sod-2 (Superoxide dismutase [Mn], mitochondrial), Neurospora crassa

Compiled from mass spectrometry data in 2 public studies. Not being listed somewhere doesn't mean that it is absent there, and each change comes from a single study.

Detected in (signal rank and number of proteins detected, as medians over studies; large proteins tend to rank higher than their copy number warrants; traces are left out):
- mycelium	rank 270 of 3600 (1 study)
- conidia	rank 310 of 3600 (1 study)
- cultured cells	rank 1500 of 3600 (1 study)